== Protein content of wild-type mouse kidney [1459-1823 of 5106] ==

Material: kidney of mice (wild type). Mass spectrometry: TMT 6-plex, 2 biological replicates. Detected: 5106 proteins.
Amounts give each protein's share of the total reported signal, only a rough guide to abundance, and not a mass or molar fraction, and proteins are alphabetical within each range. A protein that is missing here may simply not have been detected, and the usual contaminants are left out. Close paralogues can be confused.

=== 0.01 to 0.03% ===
Acot1 (Acyl-coenzyme A thioesterase 1)
Acot8 (Acyl-coenzyme A thioesterase 8)
Adam10 (Disintegrin and metalloproteinase domain-containing protein 10)
Adprh (ADP-ribosylhydrolase ARH1)
Ahsg (Alpha-2-HS-glycoprotein)
Aif1l (Allograft inflammatory factor 1-like)
Ak1 (Adenylate kinase isoenzyme 1)
Akr1e2 (1,5-anhydro-D-fructose reductase)
Aldh16a1 (Aldehyde dehydrogenase family 16 member A1)
Ambp (Protein AMBP)
Amn (Protein amnionless)
Anp32b (Acidic leucine-rich nuclear phosphoprotein 32 family member B)
Aoc3 (Amine oxidase [copper-containing] 3)
Appl1 (DCC-interacting protein 13-alpha)
Arl8b (ADP-ribosylation factor-like protein 8B)
Atp2b1 (Plasma membrane calcium-transporting ATPase 1)
Atpaf1 (ATP synthase mitochondrial F1 complex assembly factor 1)
Bag1 (BAG family molecular chaperone regulator 1)
Birc6 (Dual E2 ubiquitin-conjugating enzyme/E3 ubiquitin-protein ligase BIRC6)
Bsnd (Barttin)
Ca14 (Carbonic anhydrase 14)
Cab39 (Calcium-binding protein 39)
Cab39l (Calcium-binding protein 39-like)
Calml4 (Calmodulin-like protein 4)
Camk2d (Calcium/calmodulin-dependent protein kinase type II subunit delta)
Cbx3 (Chromobox protein homolog 3)
Ccdc90b (Coiled-coil domain-containing protein 90B, mitochondrial)
Ccdc93 (Coiled-coil domain-containing protein 93)
Ccs (Copper chaperone for superoxide dismutase)
Cd2ap (CD2-associated protein)
Ces1f (Carboxylesterase 1F)
Cgnl1 (Cingulin-like protein 1)
Chd4 (Chromodomain-helicase-DNA-binding protein 4)
Chil3 (Chitinase-like protein 3)
Chp1 (Calcineurin B homologous protein 1)
Cisd2 (CDGSH iron-sulfur domain-containing protein 2)
Cnot1 (CCR4-NOT transcription complex subunit 1)
Cog1 (Conserved oligomeric Golgi complex subunit 1)
Cops5 (COP9 signalosome complex subunit 5)
Coq6 (Ubiquinone biosynthesis monooxygenase COQ6, mitochondrial)
Coq8a (Atypical kinase COQ8A, mitochondrial)
Coro1a (Coronin-1A)
Cox15 (Heme A synthase COX15)
Cox7c (Cytochrome c oxidase subunit 7C, mitochondrial)
Crip1 (Cysteine-rich protein 1)
Crym (Ketimine reductase mu-crystallin)
Csnk1a1 (Casein kinase I isoform alpha)
Csnk2b (Casein kinase II subunit beta)
Cul2 (Cullin-2)
Cul5 (Cullin-5)
Cyp2s1 (Cytochrome P450 2S1)
Dag1 (Dystroglycan 1)
Dbnl (Drebrin-like protein)
Ddx21 (Nucleolar RNA helicase 2)
Ddx6 (Probable ATP-dependent RNA helicase DDX6)
Des (Desmin)
Dhtkd1 (2-oxoadipate dehydrogenase complex component E1)
Dmxl1 (DmX-like protein 1)
Dnaja2 (DnaJ homolog subfamily A member 2)
Dnajc11 (DnaJ homolog subfamily C member 11)
Dpp7 (Dipeptidyl peptidase 2)
Dpysl3 (Dihydropyrimidinase-related protein 3)
Drg2 (Developmentally-regulated GTP-binding protein 2)
Dynll2 (Dynein light chain 2, cytoplasmic)
Eci2 (Enoyl-CoA delta isomerase 2)
Ecsit (Evolutionarily conserved signaling intermediate in Toll pathway, mitochondrial)
Ehd3 (EH domain-containing protein 3)
Eif3f (Eukaryotic translation initiation factor 3 subunit F)
Eif5b (Eukaryotic translation initiation factor 5B)
Emc7 (Endoplasmic reticulum membrane protein complex subunit 7)
Endog (Endonuclease G, mitochondrial)
Enpp3 (Ectonucleotide pyrophosphatase/phosphodiesterase family member 3)
Ergic1 (Endoplasmic reticulum-Golgi intermediate compartment protein 1)
Esyt1 (Extended synaptotagmin-1)
Exoc4 (Exocyst complex component 4)
Exoc7 (Exocyst complex component 7)
Fbp2 (Fructose-1,6-bisphosphatase isozyme 2)
Fbxo22 (F-box only protein 22)
Fcho2 (F-BAR domain only protein 2)
Fdx1 (Adrenodoxin, mitochondrial)
Fech (Ferrochelatase, mitochondrial)
Fermt1 (Fermitin family homolog 1)
Fhl2 (Four and a half LIM domains protein 2)
Fis1 (Mitochondrial fission 1 protein)
Fxn (Frataxin, mitochondrial)
G3bp1 (Ras GTPase-activating protein-binding protein 1)
Gaa (Lysosomal alpha-glucosidase)
Galns (N-acetylgalactosamine-6-sulfatase)
Gnb1 (Guanine nucleotide-binding protein G(I)/G(S)/G(T) subunit beta-1)
Gns (N-acetylglucosamine-6-sulfatase)
Golga2 (Golgin subfamily A member 2)
Gpm6a (Neuronal membrane glycoprotein M6-a)
Gps1 (COP9 signalosome complex subunit 1)
Gspt1 (Eukaryotic peptide chain release factor GTP-binding subunit ERF3A)
Gusb (Beta-glucuronidase)
Gys1 (Glycogen [starch] synthase, muscle)
H1-4 (Histone H1.4)
H1-5 (Histone H1.5)
H2az1 (Histone H2A.Z)
Hdhd3 (Haloacid dehalogenase-like hydrolase domain-containing protein 3)
Hip1r (Huntingtin-interacting protein 1-related protein)
Hnrnph1 (Heterogeneous nuclear ribonucleoprotein H)
Hnrnph2 (Heterogeneous nuclear ribonucleoprotein H2)
Hnrnpul1 (Heterogeneous nuclear ribonucleoprotein U-like protein 1)
Igfbp7 (Insulin-like growth factor-binding protein 7)
Ilf2 (Interleukin enhancer-binding factor 2)
Impdh2 (Inosine-5'-monophosphate dehydrogenase 2)
Iscu (Iron-sulfur cluster assembly enzyme ISCU)
Itpa (Inosine triphosphate pyrophosphatase)
Ivns1abp (Influenza virus NS1A-binding protein homolog)
Kl (Klotho)
Klc4 (Kinesin light chain 4)
Lamb1 (Laminin subunit beta-1)
Lamp1 (Lysosome-associated membrane glycoprotein 1)
Lgals3 (Galectin-3)
Lin7c (Protein lin-7 homolog C)
Lrp1 (Prolow-density lipoprotein receptor-related protein 1)
Lyrm4 (LYR motif-containing protein 4)
M6pr (Cation-dependent mannose-6-phosphate receptor)
Magoh (Protein mago nashi homolog)
Magt1 (Dolichyl-diphosphooligosaccharide--protein glycosyltransferase subunit MAGT1)
Mapk3 (Mitogen-activated protein kinase 3)
Mat2b (Methionine adenosyltransferase 2 subunit beta)
Mcur1 (Mitochondrial calcium uniporter regulator 1)
Mfn1 (Mitofusin-1)
Mindy1 (Ubiquitin carboxyl-terminal hydrolase MINDY-1)
Mipep (Mitochondrial intermediate peptidase)
Mri1 (Methylthioribose-1-phosphate isomerase)
Mrpl1 (Large ribosomal subunit protein uL1m)
Mrpl13 (Large ribosomal subunit protein uL13m)
Mrpl19 (Large ribosomal subunit protein bL19m)
Mrpl2 (Large ribosomal subunit protein uL2m)
Mrpl38 (Large ribosomal subunit protein mL38)
Mrpl46 (Large ribosomal subunit protein mL46)
Mrps23 (Small ribosomal subunit protein mS23)
Mrps34 (Small ribosomal subunit protein mS34)
Mrps35 (Small ribosomal subunit protein mS35)
Mrps7 (Small ribosomal subunit protein uS7m)
Mrps9 (Small ribosomal subunit protein uS9m)
Mtco1 (Cytochrome c oxidase subunit 1)
Mtrex (Exosome RNA helicase MTR4)
Mtx2 (Metaxin-2)
Myo1b (Unconventional myosin-Ib)
Nap1l1 (Nucleosome assembly protein 1-like 1)
Nap1l4 (Nucleosome assembly protein 1-like 4)
Naprt (Nicotinate phosphoribosyltransferase)
Nat8f1 (N-acetyltransferase 8F1)
Ndrg2 (Protein NDRG2)
Ndrg3 (Protein NDRG3)
Ndufaf1 (Complex I intermediate-associated protein 30, mitochondrial)
Ndufaf2 (NADH dehydrogenase [ubiquinone] 1 alpha subcomplex assembly factor 2)
Nop56 (Nucleolar protein 56)
Nploc4 (Nuclear protein localization protein 4 homolog)
Nsun2 (RNA cytosine C(5)-methyltransferase NSUN2)
Nt5c (5'(3')-deoxyribonucleotidase, cytosolic type)
Nt5c2 (Cytosolic purine 5'-nucleotidase)
Nudt5 (ADP-sugar pyrophosphatase)
Oxnad1 (Oxidoreductase NAD-binding domain-containing protein 1)
Oxsr1 (Serine/threonine-protein kinase OSR1)
Pabpn1 (Polyadenylate-binding protein 2)
Pak2 (Serine/threonine-protein kinase PAK 2)
Parp1 (Poly [ADP-ribose] polymerase 1)
Pcna (Proliferating cell nuclear antigen)
Pdk1 ([Pyruvate dehydrogenase (acetyl-transferring)] kinase isozyme 1, mitochondrial)
Pef1 (Peflin)
Pgrmc2 (Membrane-associated progesterone receptor component 2)
Pkm (Pyruvate kinase PKM)
Ppa2 (Inorganic pyrophosphatase 2, mitochondrial)
Ppox (Protoporphyrinogen oxidase)
Ppp6c (Serine/threonine-protein phosphatase 6 catalytic subunit)
Prdx4 (Peroxiredoxin-4)
Prkar1a (cAMP-dependent protein kinase type I-alpha regulatory subunit)
Prkcd (Protein kinase C delta type)
Prom1 (Prominin-1)
Psmb6 (Proteasome subunit beta type-6)
Psmd4 (26S proteasome non-ATPase regulatory subunit 4)
Ptges3 (Prostaglandin E synthase 3)
Ptgr1 (Prostaglandin reductase 1)
Ptpn11 (Tyrosine-protein phosphatase non-receptor type 11)
Pygm (Glycogen phosphorylase, muscle form)
Rab11fip3 (Rab11 family-interacting protein 3)
Rab1b (Ras-related protein Rab-1B)
Rab35 (Ras-related protein Rab-35)
Rab3ip (Rab-3A-interacting protein)
Rabggta (Geranylgeranyl transferase type-2 subunit alpha)
Rdh13 (Retinol dehydrogenase 13)
Rpl37a (Large ribosomal subunit protein eL43)
Rplp1 (Large ribosomal subunit protein P1)
Rps14 (Small ribosomal subunit protein uS11)
Rps20 (Small ribosomal subunit protein uS10)
Rras2 (Ras-related protein R-Ras2)
Rufy1 (RUN and FYVE domain-containing protein 1)
Ruvbl1 (RuvB-like 1)
S100a1 (Protein S100-A1)
S100a13 (Protein S100-A13)
Sbds (Ribosome maturation protein SBDS)
Sccpdh (Saccharopine dehydrogenase-like oxidoreductase)
Sdhc (Succinate dehydrogenase cytochrome b560 subunit, mitochondrial)
Sdr39u1 (Epimerase family protein SDR39U1)
Sec22b (Vesicle-trafficking protein SEC22b)
Sec23ip (SEC23-interacting protein)
Septin11 (Septin-11)
Sh3bgrl (Adapter Sh3bgrl)
Slc12a7 (Solute carrier family 12 member 7)
Slc22a1 (Solute carrier family 22 member 1)
Slc25a51 (Mitochondrial nicotinamide adenine dinucleotide transporter SLC25A51)
Slc26a1 (Sulfate anion transporter 1)
Slc43a2 (Large neutral amino acids transporter small subunit 4)
Slc44a2 (Choline transporter-like protein 2)
Slc4a1 (Band 3 anion transport protein)
Slc6a19 (Sodium-dependent neutral amino acid transporter B(0)AT1)
Smarcc2 (SWI/SNF complex subunit SMARCC2)
Snf8 (Vacuolar-sorting protein SNF8)
Snrpd2 (Small nuclear ribonucleoprotein Sm D2)
Snta1 (Alpha-1-syntrophin)
Sntb2 (Beta-2-syntrophin)
Snx27 (Sorting nexin-27)
Spcs2 (Signal peptidase complex subunit 2)
Spg7 (Mitochondrial inner membrane m-AAA protease component paraplegin)
Srpra (Signal recognition particle receptor subunit alpha)
Ssr1 (Translocon-associated protein subunit alpha)
Stoml2 (Stomatin-like protein 2, mitochondrial)
Strn3 (Striatin-3)
Surf4 (Surfeit locus protein 4)
Taco1 (Translational activator of cytochrome c oxidase 1)
Tbrg4 (FAST kinase domain-containing protein 4)
Tfrc (Transferrin receptor protein 1)
Thumpd1 (THUMP domain-containing protein 1)
Timm50 (Mitochondrial import inner membrane translocase subunit TIM50)
Tmem11 (Transmembrane protein 11, mitochondrial)
Tmx2 (Thioredoxin-related transmembrane protein 2)
Tpd52l2 (Tumor protein D54)
Tra2b (Transformer-2 protein homolog beta)
Trim25 (E3 ubiquitin/ISG15 ligase TRIM25)
Trnt1 (CCA tRNA nucleotidyltransferase 1, mitochondrial)
Tsg101 (Tumor susceptibility gene 101 protein)
Txn2 (Thioredoxin, mitochondrial)
Ugt1a9 (UDP-glucuronosyltransferase 1A9)
Urod (Uroporphyrinogen decarboxylase)
Usp14 (Ubiquitin carboxyl-terminal hydrolase 14)
Usp4 (Ubiquitin carboxyl-terminal hydrolase 4)
Vill (Villin-like protein)
Vps36 (Vacuolar protein-sorting-associated protein 36)
Washc4 (WASH complex subunit 4)
Wbp2 (WW domain-binding protein 2)
Xdh (Xanthine dehydrogenase/oxidase)
Xrn2 (5'-3' exoribonuclease 2)
Ythdf3 (YTH domain-containing family protein 3)

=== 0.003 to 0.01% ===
Aak1 (AP2-associated protein kinase 1)
Acbd5 (Acyl-CoA-binding domain-containing protein 5)
Acot4 (Peroxisomal succinyl-coenzyme A thioesterase)
Adprs (ADP-ribosylhydrolase ARH3)
Akap12 (A-kinase anchor protein 12)
Aldh1b1 (Aldehyde dehydrogenase X, mitochondrial)
Apoa4 (Apolipoprotein A-IV)
Apoe (Apolipoprotein E)
Arg2 (Arginase-2, mitochondrial)
Arhgap5 (Rho GTPase-activating protein 5)
Arl3 (ADP-ribosylation factor-like protein 3)
Aspscr1 (Tether containing UBX domain for GLUT4)
Btf3l4 (Transcription factor BTF3 homolog 4)
Cacybp (Calcyclin-binding protein)
Casp3 (Caspase-3)
Ccar2 (Cell cycle and apoptosis regulator protein 2)
Cpsf6 (Cleavage and polyadenylation specificity factor subunit 6)
Cspg4 (Chondroitin sulfate proteoglycan 4)
Ctsz (Cathepsin Z)
Cyfip1 (Cytoplasmic FMR1-interacting protein 1)
Cyp4b1 (Cytochrome P450 4B1)
Dcun1d1 (DCN1-like protein 1)
Dkc1 (H/ACA ribonucleoprotein complex subunit DKC1)
Dnajc9 (DnaJ homolog subfamily C member 9)
Dync1i2 (Cytoplasmic dynein 1 intermediate chain 2)
Dysf (Dysferlin)
Eif3k (Eukaryotic translation initiation factor 3 subunit K)
Eml4 (Echinoderm microtubule-associated protein-like 4)
Enoph1 (Enolase-phosphatase E1)
Fars2 (Phenylalanine--tRNA ligase, mitochondrial)
Fkbp8 (Peptidyl-prolyl cis-trans isomerase FKBP8)
Flot2 (Flotillin-2)
G6pc1 (Glucose-6-phosphatase catalytic subunit 1)
Galt (Galactose-1-phosphate uridylyltransferase)
Glb1l (Beta-galactosidase-1-like protein)
Glrx5 (Glutaredoxin-related protein 5, mitochondrial)
Gls (Glutaminase kidney isoform, mitochondrial)
Gmds (GDP-mannose 4,6 dehydratase)
Gna11 (Guanine nucleotide-binding protein subunit alpha-11)
Gnai3 (Guanine nucleotide-binding protein G(i) subunit alpha-3)
Golga4 (Golgin subfamily A member 4)
H2-D1 (H-2 class I histocompatibility antigen, D-B alpha chain)
Hars2 (Histidine--tRNA ligase, mitochondrial)
Heatr5b (HEAT repeat-containing protein 5B)
Hmbs (Porphobilinogen deaminase)
Hook3 (Protein Hook homolog 3)
Iba57 (Iron-sulfur cluster assembly factor IBA57, mitochondrial)
Klk1 (Kallikrein-1)
Kynu (Kynureninase)
Lypla2 (Acyl-protein thioesterase 2)
Lzic (Protein LZIC)
Mrpl17 (Large ribosomal subunit protein bL17m)
Mrpl27 (Large ribosomal subunit protein bL27m)
Mrpl47 (Large ribosomal subunit protein uL29m)
Mrpl53 (Large ribosomal subunit protein mL53)
Mrps2 (Small ribosomal subunit protein uS2m)
Mtor (Serine/threonine-protein kinase mTOR)
Naa50 (N-alpha-acetyltransferase 50)
Naca (Nascent polypeptide-associated complex subunit alpha, muscle-specific form)
Nans (N-acetylneuraminate-9-phosphate synthase)
Ndufb1 (NADH dehydrogenase [ubiquinone] 1 beta subcomplex subunit 1)
Nfu1 (NFU1 iron-sulfur cluster scaffold homolog, mitochondrial)
Opa3 (Optic atrophy 3 protein homolog)
Oxa1l (Mitochondrial inner membrane protein OXA1L)
Oxsm (3-oxoacyl-[acyl-carrier-protein] synthase, mitochondrial)
Palm (Paralemmin-1)
Pcbp2 (Poly(rC)-binding protein 2)
Pdk3 ([Pyruvate dehydrogenase (acetyl-transferring)] kinase isozyme 3, mitochondrial)
Pdxdc1 (Pyridoxal-dependent decarboxylase domain-containing protein 1)
Pea15 (Astrocytic phosphoprotein PEA-15)
Psmd9 (26S proteasome non-ATPase regulatory subunit 9)
Ptk7 (Inactive tyrosine-protein kinase 7)
Ptpn6 (Tyrosine-protein phosphatase non-receptor type 6)
Ptprd (Receptor-type tyrosine-protein phosphatase delta)
Pycr2 (Pyrroline-5-carboxylate reductase 2)
Pycr3 (Pyrroline-5-carboxylate reductase 3)
Rab11b (Ras-related protein Rab-11B)
Raly (RNA-binding protein Raly)
Rap1a (Ras-related protein Rap-1A)
Rbpms (RNA-binding protein with multiple splicing)
Rdh14 (Retinol dehydrogenase 14)
Rhoa (Transforming protein RhoA)
Rhog (Rho-related GTP-binding protein RhoG)
Rmnd1 (Required for meiotic nuclear division protein 1 homolog)
Sco1 (Protein SCO1 homolog, mitochondrial)
Scrn3 (Secernin-3)
Sec63 (Translocation protein SEC63 homolog)
Selenoo (Protein adenylyltransferase SelO, mitochondrial)
Septin4 (Septin-4)
Setd3 (Actin-histidine N-methyltransferase)
Sfxn3 (Sideroflexin-3)
Sfxn5 (Sideroflexin-5)
Sh3gl1 (Endophilin-A2)
Shpk (Sedoheptulokinase)
Slc22a13 (Solute carrier family 22 member 13)
Slc25a16 (Solute carrier family 25 member 16)
Slc25a42 (Mitochondrial coenzyme A transporter SLC25A42)
Slc2a2 (Solute carrier family 2, facilitated glucose transporter member 2)
Slc33a1 (Acetyl-coenzyme A transporter 1)
Slc47a1 (Multidrug and toxin extrusion protein 1)
Slc5a9 (Sodium/glucose cotransporter 4)
Slc67a1 (Solute carrier family 22 member 18)
Slc6a18 (Sodium-dependent neutral amino acid transporter B(0)AT3)
Smarca5 (SWI/SNF-related matrix-associated actin-dependent regulator of chromatin subfamily A member 5)
Snrpd3 (Small nuclear ribonucleoprotein Sm D3)
Sort1 (Sortilin)
Sptlc2 (Serine palmitoyltransferase 2)
Stx7 (Syntaxin-7)
Timm8b (Mitochondrial import inner membrane translocase subunit Tim8 B)
Tor1aip1 (Torsin-1A-interacting protein 1)
Tubb2a (Tubulin beta-2A chain)
Ube2i (SUMO-conjugating enzyme UBC9)
Ufm1 (Ubiquitin-fold modifier 1)
Umps (Uridine 5'-monophosphate synthase)
Usp24 (Ubiquitin carboxyl-terminal hydrolase 24)
Vps26b (Vacuolar protein sorting-associated protein 26B)
Wdr11 (WD repeat-containing protein 11)